PC 16:0_19:0

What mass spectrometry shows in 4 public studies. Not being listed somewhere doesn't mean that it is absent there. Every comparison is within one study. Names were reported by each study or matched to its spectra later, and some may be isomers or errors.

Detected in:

  heart (Mus musculus) — 2 studies
  liver (Mus musculus) — 1 study
  blood plasma (Mus musculus) — 1 study

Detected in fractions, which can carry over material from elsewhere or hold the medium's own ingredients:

  skeletal muscle, mitochondria (Mus musculus) — 1 study